Title: Arabidopsis thaliana At5g03610, GDSL esterase/lipase At5g03610 [Q9LZS7]

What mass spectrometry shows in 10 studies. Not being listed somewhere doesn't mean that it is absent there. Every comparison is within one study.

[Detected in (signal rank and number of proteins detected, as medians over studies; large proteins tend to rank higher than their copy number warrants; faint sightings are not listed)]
  seed — rank 2000 of 7800 (1 study)
  whole plant — rank 2900 of 10000 (1 study)
  leaf — rank 2000 of 4300 (1 study)
  root — rank 3500 of 7600 (3 studies, 520 to 3700)

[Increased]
  imbibed (48 h) vs after-ripened seeds, monosomal fraction, in seeds of Arabidopsis thaliana accession Cvi-0: 1.8× (n=3)
  Cvi-0 vs Col-0, imbibed seeds, monosomal fraction, in seeds of Arabidopsis thaliana accession Cvi-0 vs seeds of Arabidopsis thaliana accession Col-0: 2× (n=3)
  snap33-1 mutant vs wild type, in 12-day-old Arabidopsis thaliana seedlings: 2.8× (n=3)

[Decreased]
  nitrogen starvation vs control with nitrogen, in atg7 knockout, in Arabidopsis thaliana plants: quantified only in atg7 control (n=4)

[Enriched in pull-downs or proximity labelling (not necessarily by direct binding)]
  5PCP-InsP5 bead pull-down vs control beads, in shoots of 3-week-old Arabidopsis thaliana seedlings: quantified only in InsP7 analog beads (n=2)